ANAPC5, Anaphase-promoting complex subunit 5 in Homo sapiens (entries 1 to 197 of 394)

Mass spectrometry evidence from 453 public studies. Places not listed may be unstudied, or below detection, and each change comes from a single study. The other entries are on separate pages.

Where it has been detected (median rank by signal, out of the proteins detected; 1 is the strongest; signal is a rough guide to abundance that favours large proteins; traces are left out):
D283 Med cells  rank 1300 of 9600 (1 study)
THP-1 macrophages (Homo sapiens with Vaccinia virus)  rank 1200 of 7200 (1 study)
OV81.2 cells  rank 1700 of 7200 (1 study)
urothelial cells (Homo sapiens with BK polyomavirus)  rank 1800 of 7500 (1 study)
urothelial cells  rank 1800 of 7500 (1 study)
renal proximal tubular epithelial cells (Homo sapiens with BK polyomavirus)  rank 1900 of 7500 (1 study)
cervical squamous cell carcinoma cells  rank 1700 of 6300 (1 study)
renal proximal tubular epithelial cells  rank 1900 of 7500 (1 study)
OCI-Ly1 cells  rank 2000 of 7900 (1 study)
SNU-C5 cells (Homo sapiens with Escherichia coli)  rank 2200 of 9100 (1 study)
colorectal cancer organoids  rank 1900 of 6400 (1 study)
SNU-C5 cells  rank 2200 of 8000 (1 study)
293T cells  rank 2200 of 7600 (1 study)
293T cells (Homo sapiens with Severe acute respiratory syndrome coronavirus 2)  rank 2300 of 7600 (1 study)
NCI-H1568 cells  rank 2200 of 7200 (1 study)
SCaBER cells  rank 1900 of 5400 (1 study)
CD8+ T cells  rank 1500 of 2900 (1 study)
COR-L24 cells  rank 2500 of 8500 (1 study)
mesangial cells  rank 2200 of 6800 (1 study)
TEX cells  rank 2300 of 6800 (1 study)
Hep3B2.1-7 cells  rank 2300 of 6600 (1 study)
MEL202 R625G-DEG cells  rank 2500 of 7900 (1 study)
KYSE-270 cells  rank 2600 of 8300 (1 study)
Huh7 cells (Homo sapiens with Severe acute respiratory syndrome coronavirus 2)  rank 2500 of 7600 (1 study)
Flp-In T-REx 293 cells  rank 2700 of 8300 (1 study)
MDA-MB-231-LM2 cells  rank 2200 of 5600 (1 study)
K029A cells  rank 2400 of 6600 (1 study)
NB1 cells  rank 2700 of 8300 (2 studies, 1400 to 4000)
KBM-7 cells  rank 2600 of 7500 (1 study)
TIG-3 cells  rank 2400 of 6700 (1 study)
HLE-B3 cells  rank 2100 of 4600 (1 study)
OV231 cells  rank 2600 of 7200 (1 study)
trophectoderm-like cells  rank 2900 of 8600 (1 study)
soleus muscle  rank 2300 of 5800 (1 study)
H1792 cells  rank 1700 of 2900 (1 study)
low-grade serous ovarian cancer cells  rank 1800 of 3400 (1 study)
LM2 cells  rank 2700 of 7400 (1 study)
THP-1 macrophages  rank 2500 of 6300 (2 studies, 1100 to 3900)
A549 cells (Homo sapiens with Human adenovirus C serotype 5)  rank 2400 of 5600 (1 study)
LS180 cells  rank 3400 of 11000 (1 study)
stem cell-derived cerebral organoids  rank 2400 of 5600 (1 study)
cultured cancer cells  rank 3000 of 8300 (1 study)
HL-60 cells  rank 2400 of 5500 (4 studies, 1300 to 3400)
GP2d cells  rank 2600 of 6200 (1 study)
OECM-1 cells  rank 2700 of 6700 (1 study)
Ramos cells  rank 2700 of 6600 (3 studies, 2600 to 2800)
GSC456 glioblastoma stem cells  rank 2800 of 7000 (1 study)
MCF7 and T47D cells  rank 2900 of 7400 (1 study)
SUM159PT cells  rank 2600 of 6000 (4 studies, 2300 to 3100)
AsPC-1 cells  rank 2800 of 6700 (1 study)
H460 cells  rank 2800 of 6500 (1 study)
NB4 cells  rank 2700 of 6000 (1 study)
U1 cells (Homo sapiens with Human immunodeficiency virus 1)  rank 2800 of 6400 (1 study)
A2780 cells  rank 3000 of 7600 (2 studies, 2900 to 3200)
T cells  rank 2400 of 4900 (2 studies, 1900 to 3000)
VCaP cells  rank 3000 of 7100 (1 study)
SU.86.86 cells  rank 3100 of 7900 (1 study)
A673 cells  rank 2800 of 6300 (1 study)
T-ALL cells  rank 3100 of 7500 (1 study)
umbilical vein endothelial cells  rank 2800 of 5900 (2 studies, 2700 to 2800)
MCF10A cells  rank 3100 of 7300 (4 studies, 2100 to 4700)
NALM-6 cells  rank 3300 of 8100 (1 study)
MIA PaCa-2 cells  rank 3000 of 6800 (5 studies, 940 to 3300)
RKO cells  rank 3100 of 7100 (4 studies, 2700 to 4100)
SW1463 cells  rank 3400 of 8600 (1 study)
PSN1 cells  rank 3400 of 8900 (1 study)
HEK293 cells  rank 3100 of 7100 (30 studies, middle half 2400 to 3600)
HCT116 cells  rank 3000 of 6700 (15 studies, middle half 2700 to 3600)
OCI-AML3 cells  rank 2500 of 4500 (2 studies, 1500 to 3400)
cultured breast cell line  rank 3100 of 6900 (1 study)
Kasumi-1 cells  rank 2700 of 5200 (2 studies, 2200 to 3100)
MDA-MB-231 cells  rank 3000 of 6400 (14 studies, middle half 2800 to 3700)
HT-1080 cells  rank 3400 of 8200 (3 studies, 2800 to 3500)
A549 cells (Homo sapiens with Influenza A virus)  rank 3400 of 8600 (3 studies, 2400 to 3800)
DLD-1 cells  rank 3300 of 7800 (4 studies, 1700 to 4600)
HCT-15 cells  rank 2800 of 5400 (1 study)
mammary epithelial and breast cancer cell lines  rank 2500 of 4300 (1 study)
RC-K8 cells  rank 3300 of 7800 (1 study)
K562 cells  rank 3000 of 6500 (18 studies, middle half 2200 to 3600)
Huh7 cells (Homo sapiens with SARS coronavirus)  rank 3000 of 6500 (1 study)
A375 cells  rank 3000 of 6100 (9 studies, middle half 2400 to 3700)
ML-2 cells  rank 2900 of 5800 (1 study)
ovarian clear cell carcinoma cells  rank 3000 of 6100 (1 study)
Huh7 cells (Homo sapiens with MERS coronavirus)  rank 3200 of 6900 (1 study)
U2OS cells  rank 3200 of 7000 (10 studies, middle half 3000 to 4300)
hematopoietic stem cells  rank 2300 of 3500 (1 study)
MOLM-13 cells  rank 3400 of 7600 (2 studies, 3300 to 3400)
LS1034 cells  rank 3400 of 7900 (1 study)
1321N1 cells  rank 4000 of 11000 (1 study)
A549-ACE2 cells  rank 2900 of 5700 (2 studies, 2600 to 3300)
induced pluripotent stem cells  rank 3400 of 7800 (13 studies, middle half 2400 to 4100)
BT-20 cells  rank 3500 of 8100 (1 study)
JJN-3 cells  rank 3600 of 8400 (1 study)
LM3 cells  rank 2800 of 5300 (1 study)
THP-1 cells  rank 3000 of 6000 (11 studies, middle half 2300 to 3100)
T-REx-293 cells  rank 3300 of 7100 (2 studies, 3100 to 3600)
HMC3 cells  rank 3600 of 8200 (1 study)
kidney tubular epithelial cells  rank 3800 of 9200 (1 study)
MM.1S cells  rank 3300 of 7000 (3 studies, 2900 to 4500)
SW480 cells  rank 3500 of 7900 (5 studies, 3100 to 4300)
HEK293 Flp-In cells  rank 3600 of 8400 (1 study)
A431 cells  rank 3500 of 8000 (2 studies, 3000 to 4100)
hTERT RPE-1 cells  rank 3500 of 7800 (2 studies, 2900 to 4100)
Ewing sarcoma xenograft tumors (Homo sapiens with Mus musculus)  rank 3000 of 5600 (1 study)
NCI-H660 cells  rank 3900 of 9500 (1 study)
DAOY cells  rank 3300 of 7000 (1 study)
U937 cells  rank 3000 of 5800 (5 studies, 1500 to 3100)
A-498 cells  rank 3400 of 7400 (1 study)
NT2-D1 cells  rank 2800 of 4800 (1 study)
BT-549 cells  rank 3400 of 7000 (3 studies, 3200 to 3600)
SIG-M5 cells  rank 3100 of 5800 (1 study)
A549-ACE2 cells (Homo sapiens with Severe acute respiratory syndrome coronavirus 2)  rank 3000 of 5700 (2 studies, 2600 to 3500)
PC-3 cells  rank 3400 of 7200 (6 studies, 1700 to 4100)
OVCAR-3 cells  rank 3800 of 8700 (2 studies, 2700 to 4800)
CD4+ T cells  rank 3600 of 7700 (2 studies, 3400 to 3800)
lentoid bodies  rank 3800 of 8700 (1 study)
HMy2.C1R cells  rank 3600 of 7700 (1 study)
NCI-H929 cells  rank 3700 of 8500 (1 study)
PLB-985 cells  rank 3100 of 5900 (1 study)
SK-BR-3 cells  rank 3000 of 5600 (1 study)
LX-2 cells  rank 3500 of 7300 (2 studies, 2700 to 4300)
H4 cells  rank 2900 of 5100 (1 study)
OVCAR-8 cells  rank 3300 of 6600 (1 study)
dermal microvascular endothelial cells  rank 3400 of 6700 (2 studies, 2300 to 4400)
iPS cells  rank 3500 of 7100 (2 studies, 2800 to 4200)
LUHMES cells  rank 2800 of 4700 (2 studies, 2300 to 3300)
patient-derived tumoroids  rank 3300 of 6600 (1 study)
MM6 cells  rank 3200 of 5900 (1 study)
LNCaP cells  rank 3300 of 6400 (4 studies, 3000 to 4300)
Huh1 cells  rank 3200 of 5900 (2 studies, 1800 to 4500)
osteosarcoma cells  rank 3500 of 7100 (1 study)
lymphoma cell lines  rank 3900 of 9100 (1 study)
MEG-01 cells  rank 3600 of 7400 (1 study)
EOL-1 cells  rank 3200 of 5900 (1 study)
22Rv1 cells  rank 3400 of 6700 (3 studies, 3200 to 4100)
JeKo-1 cells  rank 3100 of 5500 (1 study)
GAMG cells  rank 3500 of 7000 (2 studies, 3400 to 3600)
Caco-2 cells  rank 3500 of 7100 (2 studies, 3100 to 3900)
pancreatic cancer cells  rank 3500 of 7000 (2 studies, 3300 to 3700)
MCF-7 cells  rank 3500 of 7000 (14 studies, middle half 2600 to 3800)
SH-SY5Y cells  rank 3900 of 8600 (8 studies, middle half 3600 to 4200)
limbal epithelial stem cells  rank 2700 of 4100 (1 study)
iPSC-derived neuronal cells  rank 3700 of 7600 (1 study)
Mono-Mac-6 cells  rank 3300 of 6000 (1 study)
UT-7 cells  rank 3200 of 5900 (1 study)
cancer cell lines  rank 3500 of 6900 (2 studies, 3100 to 4000)
ARPE-19 cells  rank 3900 of 8300 (1 study)
peripheral blood leukocytes  rank 2700 of 4100 (1 study)
MV4-11 cells  rank 3500 of 6700 (5 studies, 1300 to 4100)
HFFF-TERT fibroblasts (Homo sapiens with Human betaherpesvirus 5)  rank 3300 of 6200 (1 study)
KM12 cells  rank 3200 of 5500 (2 studies, 2800 to 3500)
HEK293T cells  rank 3400 of 6400 (25 studies, middle half 2900 to 3800)
bone marrow mesenchymal stem cells  rank 3600 of 7100 (1 study)
induced neurons  rank 3800 of 7600 (3 studies, 3300 to 4400)
SW620 cells  rank 3500 of 6800 (3 studies, 2900 to 3900)
giant cell tumor of bone cells  rank 3600 of 7000 (1 study)
patient-derived glioblastoma cells  rank 2800 of 4100 (1 study)
SEM cells  rank 3900 of 8100 (1 study)
HCCLM3 cells  rank 3300 of 5800 (1 study)
Hs 578T cells  rank 3200 of 5500 (1 study)
KG-1a cells  rank 3400 of 6000 (1 study)
HAP1 cells  rank 3700 of 7100 (10 studies, middle half 3300 to 4200)
PEO1 cells  rank 3500 of 6300 (1 study)
SK-N-BE(2) cells  rank 3500 of 6600 (2 studies, 3500 to 3600)
T47D cells  rank 3300 of 5600 (3 studies, 2300 to 3600)
SK-MEL-28 cells  rank 4600 of 11000 (1 study)
fibroblasts  rank 3600 of 6800 (3 studies, 2900 to 4000)
OE33 cells  rank 3300 of 5500 (1 study)
Mast97 cells  rank 4100 of 8700 (1 study)
OCI-AML5 cells  rank 3400 of 5900 (1 study)
KG-1 cells  rank 3400 of 6000 (1 study)
iPSC-derived macrophages  rank 4200 of 9100 (1 study)
HEL cells  rank 3300 of 5500 (1 study)
H1299 cells  rank 3800 of 7500 (2 studies, 3800 to 3900)
HaCaT cells (Homo sapiens with Human alphaherpesvirus 1)  rank 3400 of 5800 (1 study)
bladder cancer cell lines  rank 3100 of 4900 (1 study)
BE(2)-C cells  rank 3800 of 7400 (1 study)
A549 cells  rank 3700 of 6900 (19 studies, middle half 3200 to 4100)
Flp-In 293 cells  rank 3900 of 7700 (1 study)
Jurkat cells  rank 3900 of 7500 (9 studies, middle half 2200 to 4100)
OCI-AML2 cells  rank 3300 of 5200 (2 studies, 3000 to 3500)
organotypic epidermis  rank 3700 of 6700 (1 study)
hESC-derived organoids  rank 3800 of 7200 (1 study)
midbrain organoids  rank 3600 of 6300 (1 study)
HEL92.1.7 cells  rank 3500 of 5800 (1 study)
RS4;11 cells  rank 3500 of 5800 (1 study)
bone marrow mesenchymal stromal cells  rank 3500 of 5800 (1 study)
lung microvascular endothelial cells  rank 3100 of 4600 (1 study)
neural stem cells  rank 4200 of 8400 (2 studies, 3800 to 4600)
Burkitt lymphoma tumor  rank 3200 of 4900 (1 study)
pericytes  rank 3700 of 6500 (1 study)
synovial fibroblasts  rank 3600 of 6000 (1 study)
embryonic stem cells  rank 3900 of 7200 (5 studies, 2400 to 4200)
PL-21 cells  rank 3500 of 5700 (1 study)
Calu-3 cells  rank 4000 of 7400 (2 studies)
SW1990 cells  rank 3900 of 7000 (1 study)
iPSC-derived microglia  rank 3800 of 6500 (1 study)